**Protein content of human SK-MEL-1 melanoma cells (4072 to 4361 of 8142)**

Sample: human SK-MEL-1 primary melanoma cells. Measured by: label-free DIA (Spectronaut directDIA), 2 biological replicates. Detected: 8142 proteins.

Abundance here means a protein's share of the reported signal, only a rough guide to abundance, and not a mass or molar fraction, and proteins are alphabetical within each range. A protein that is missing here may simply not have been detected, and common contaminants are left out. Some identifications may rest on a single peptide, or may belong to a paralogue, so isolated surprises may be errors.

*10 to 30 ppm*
- ACTA2 [P62736]
- ADA [P00813]
- ADGRG2 [Q8IZP9]
- ADISSP [Q9GZN8]
- ADPGK [Q9BRR6]
- AFAP1 [Q8N556]
- AKAP8L [Q9ULX6]
- ALAD [P13716]
- ALDH6A1 [Q02252]
- AMFR [Q9UKV5]
- AMZ2 [Q86W34]
- ANKRD39 [Q53RE8]
- APOBEC3B [Q9UH17]
- ARHGAP45 [Q92619]
- ARMC8 [Q8IUR7]
- ASDURF [L0R819]
- ASF1B [Q9NVP2]
- ATF1 [P18846]
- ATG5 [Q9H1Y0]
- ATPAF2 [Q8N5M1]
- AVEN [Q9NQS1]
- BAD [Q92934]
- BCAP29 [Q9UHQ4]
- BCAS3 [Q9H6U6]
- BET1L [Q9NYM9]
- BPHL [Q86WA6]
- BRI3 [O95415]
- C15orf40 [Q8WUR7]
- C5orf22 [Q49AR2]
- CAPN5 [O15484]
- CCDC127 [Q96BQ5]
- CCDC93 [Q567U6]
- CCDC97 [Q96F63]
- CCNDBP1 [O95273]
- CCNK [O75909]
- CDCA8 [Q53HL2]
- CDCP1 [Q9H5V8]
- CEP170 [Q5SW79]
- CEP44 [Q9C0F1]
- CFAP298 [P57076]
- CHD1 [O14646]
- CHD1L [Q86WJ1]
- CHEK2 [O96017]
- CHRAC1 [Q9NRG0]
- CHUK [O15111]
- CLEC11A [Q9Y240]
- CLIP2 [Q9UDT6]
- CLYBL [Q8N0X4]
- CNIH4 [Q9P003]
- COA4 [Q9NYJ1]
- COG6 [Q9Y2V7]
- COG7 [P83436]
- COQ3 [Q9NZJ6]
- CRBN [Q96SW2]
- CRELD2 [Q6UXH1]
- CRIPT [Q9P021]
- CRNKL1 [Q9BZJ0]
- CT45A8/CT45A9/CT45A2 [P0DMV1]
- DAAM1 [Q9Y4D1]
- DBT [P11182]
- DCBLD2 [Q96PD2]
- DDX19B [Q9UMR2]
- DDX24 [Q9GZR7]
- DHRS7B [Q6IAN0]
- DHTKD1 [Q96HY7]
- DICER1 [Q9UPY3]
- DIMT1 [Q9UNQ2]
- DLC1 [Q96QB1]
- DMAC2L [Q99766]
- DPH6 [Q7L8W6]
- DTX3L [Q8TDB6]
- DVL1/DVL1P1 [O14640]
- DVL2 [O14641]
- EHMT2 [Q96KQ7]
- EIF2AK4 [Q9P2K8]
- ELOVL1 [Q9BW60]
- ELP2 [Q6IA86]
- ERLEC1 [Q96DZ1]
- EVA1A [Q9H8M9]
- FAM168A [Q92567]
- FARP1 [Q9Y4F1]
- FASTKD5 [Q7L8L6]
- FKBP11 [Q9NYL4]
- FKBP15 [Q5T1M5]
- FXN [Q16595]
- GAB2 [Q9UQC2]
- GABPA [Q06546]
- GATC [O43716]
- GGA3 [Q9NZ52]
- GNAQ [P50148]
- GNAS [P63092]
- GNB1L [Q9BYB4]
- GNL2 [Q13823]
- GNPNAT1 [Q96EK6]
- GNPTG [Q9UJJ9]
- GON7 [Q9BXV9]
- GPN1 [Q9HCN4]
- GPRIN1 [Q7Z2K8]
- GRIPAP1 [Q4V328]
- GSPT2 [Q8IYD1]
- GTF2H1 [P32780]
- GTF2H2/GTF2H2C [Q13888]
- GTF2H4 [Q92759]
- HABP4 [Q5JVS0]
- HACL1 [Q9UJ83]
- HK2 [P52789]
- HPF1 [Q9NWY4]
- IBA57 [Q5T440]
- IER3IP1 [Q9Y5U9]
- IFIT5 [Q13325]
- IREB2 [P48200]
- ITFG1 [Q8TB96]
- ITM2B [Q9Y287]
- KATNA1 [O75449]
- KCT2 [Q8NC54]
- KIF3B [O15066]
- KRT18 [P05783]
- LACTB [P83111]
- LAGE3 [Q14657]
- MADD [Q8WXG6]
- MAPKAPK2 [P49137]
- MAPKAPK3 [Q16644]
- MARS2 [Q96GW9]
- MCOLN3 [Q8TDD5]
- MCU [Q8NE86]
- MCUR1 [Q96AQ8]
- MDP1 [Q86V88]
- MFSD6 [Q6ZSS7]
- MGAT1 [P26572]
- MICAL2 [O94851]
- MID1 [O15344]
- MKRN1 [Q9UHC7]
- MLH1 [P40692]
- MOCS2 [O96007]
- MON1B [Q7L1V2]
- MPHOSPH6 [Q99547]
- MPP2 [Q14168]
- MRPL33 [O75394]
- MRPL40 [Q9NQ50]
- MRPL52 [Q86TS9]
- MRPS33 [Q9Y291]
- MTCL2 [O94964]
- MTMR12 [Q9C0I1]
- MTPAP [Q9NVV4]
- MZT2B [Q6NZ67]
- NAGLU [P54802]
- NCDN [Q9UBB6]
- NCOR1 [O75376]
- NEXN [Q0ZGT2]
- NFIC [P08651]
- NGLY1 [Q96IV0]
- NIPBL [Q6KC79]
- NOL4L [Q96MY1]
- NXT2 [Q9NPJ8]
- OGFOD3 [Q6PK18]
- OXNAD1 [Q96HP4]
- OXSM [Q9NWU1]
- P2RX7 [Q99572]
- PAIP2 [Q9BPZ3]
- PANX1 [Q96RD7]
- PAPSS2 [O95340]
- PDE3A [Q14432]
- PEX5 [P50542]
- PHKB [Q93100]
- PIK3CD [O00329]
- PIK3R2 [O00459]
- PLA2G15 [Q8NCC3]
- PLD2 [O14939]
- PLP1 [P60201]
- POLA2 [Q14181]
- PPP1R12C [Q9BZL4]
- PPP4R2 [Q9NY27]
- PPP6R2 [O75170]
- PRKCI [P41743]
- PRORP [O15091]
- PSEN2 [P49810]
- PTDSS1 [P48651]
- PTEN [P60484]
- PTER [Q96BW5]
- PTK7 [Q13308]
- PWP1 [Q13610]
- QSOX2 [Q6ZRP7]
- RAB11FIP5 [Q9BXF6]
- RAB28 [P51157]
- RAB29 [O14966]
- RABGGTB [P53611]
- RABL3 [Q5HYI8]
- RAD51AP1 [Q96B01]
- RAI14 [Q9P0K7]
- RALGAPB [Q86X10]
- RASSF8 [Q8NHQ8]
- RBBP6 [Q7Z6E9]
- RBM15B [Q8NDT2]
- RBMXL1 [Q96E39]
- RELCH [Q9P260]
- REXO4 [Q9GZR2]
- RGL2 [O15211]
- RIOX2 [Q8IUF8]
- RMND5A [Q9H871]
- RPAP1 [Q9BWH6]
- RPP25L [Q8N5L8]
- RSRC1 [Q96IZ7]
- RTL8C [A6ZKI3]
- RUSF1 [Q96GQ5]
- S100A1 [P23297]
- SARM1 [Q6SZW1]
- SCAF1 [Q9H7N4]
- SCFD2 [Q8WU76]
- SDHD [O14521]
- SEMA5B [Q9P283]
- SFT2D2 [O95562]
- SFXN2 [Q96NB2]
- SHTN1 [A0MZ66]
- SIRT5 [Q9NXA8]
- SLC23A2 [Q9UGH3]
- SLC2A3 [P11169]
- SLIT1 [O75093]
- SMAP1 [Q8IYB5]
- SNX18 [Q96RF0]
- SORBS3 [O60504]
- SPAST [Q9UBP0]
- SPATA20 [Q8TB22]
- SPC25 [Q9HBM1]
- SRP19 [P09132]
- SSU72 [Q9NP77]
- STAG1 [Q8WVM7]
- STK11IP [Q8N1F8]
- STX2 [P32856]
- SURF1 [Q15526]
- SYNRG [Q9UMZ2]
- TAB1 [Q15750]
- TAGLN3 [Q9UI15]
- TAP2 [Q03519]
- TBC1D10B [Q4KMP7]
- TBC1D7 [Q9P0N9]
- TBC1D9B [Q66K14]
- TCEAL3 [Q969E4]
- TDRD7 [Q8NHU6]
- THBS1 [P07996]
- THEM6 [Q8WUY1]
- TMEM205 [Q6UW68]
- TMEM41A [Q96HV5]
- TMEM43 [Q9BTV4]
- TMEM59 [Q9BXS4]
- TMEM63B [Q5T3F8]
- TMX4 [Q9H1E5]
- TPRG1L [Q5T0D9]
- TRAM1 [Q15629]
- TRAPPC6B [Q86SZ2]
- TRIM2 [Q9C040]
- TRIM24 [O15164]
- TRIM26 [Q12899]
- TRIO [O75962]
- TRMT1 [Q9NXH9]
- TRMU [O75648]
- TRPV4 [Q9HBA0]
- TTC39C [Q8N584]
- TTC4 [O95801]
- TTC9C [Q8N5M4]
- TTI2 [Q6NXR4]
- TTYH3 [Q9C0H2]
- TYR [P14679]
- TYW5 [A2RUC4]
- UBAP2 [Q5T6F2]
- UBE2J1 [Q9Y385]
- UBE2L6 [O14933]
- UBQLN4 [Q9NRR5]
- UCKL1 [Q9NWZ5]
- UNK [Q9C0B0]
- USF2 [Q15853]
- USP19 [O94966]
- VCAM1 [P19320]
- VPS8 [Q8N3P4]
- WASH3P/WASH2P [C4AMC7]
- WASHC4 [Q2M389]
- WDR37 [Q9Y2I8]
- WDR4 [P57081]
- WDR44 [Q5JSH3]
- WDR46 [O15213]
- WDR7 [Q9Y4E6]
- XIAP [P98170]
- XRN1 [Q8IZH2]
- XYLB [O75191]
- YJU2 [Q9BW85]
- ZAP70 [P43403]
- ZFYVE19 [Q96K21]
- ZNF593 [O00488]
- ZNF609 [O15014]
- ZNF787 [Q6DD87]
- ZNRF2 [Q8NHG8]